# Hydrogen peroxide exposure and small molecules in Salmonella enterica (positive-mode LC-MS)

Salmonella enterica grown for 4 h in MOPS-glucose minimal medium was split, and half the culture received 400 µM hydrogen peroxide for 30 min while the rest was left untreated. Hydrogen peroxide stands in for the reactive oxygen species made by the phagocyte NADPH oxidase, which Salmonella must withstand during infection. Cell extracts were analysed by reversed-phase LC-MS in positive ion mode.

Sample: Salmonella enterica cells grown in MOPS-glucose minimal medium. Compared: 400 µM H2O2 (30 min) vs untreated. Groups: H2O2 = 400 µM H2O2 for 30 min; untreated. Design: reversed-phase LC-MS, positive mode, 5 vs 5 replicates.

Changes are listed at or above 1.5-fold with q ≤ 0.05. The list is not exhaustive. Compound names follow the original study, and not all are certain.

Of 44 compounds compared, 9 were higher and 3 lower in “H2O2” than in “untreated”.

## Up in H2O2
Compound	Fold change	Same direction in
5-Hydroxyisouric acid	8.3-fold	5/5
Asparagine	6.3-fold	5/5
Lysine	6.1-fold	5/5
N-Acetylornithine	5.2-fold	5/5
Threonine	3.7-fold	5/5
Arginine	3.7-fold	5/5
Glutamine	3.5-fold	5/5
Inosine	2.1-fold	5/5
Pyridoxamine 5'-phosphate	1.6-fold	5/5

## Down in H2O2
Molecule	Fold change	Same direction in
Hypoxanthine	3.3-fold	5/5
Adenine	1.9-fold	5/5
FMN	1.8-fold	5/5

Several amino acids rise after peroxide, including lysine, asparagine, threonine, arginine, glutamine and the arginine-pathway intermediate N-acetylornithine. The largest increase is in 5-hydroxyisourate, an oxidation product of urate, while the purine bases hypoxanthine and adenine fall, pointing to shifts in purine handling.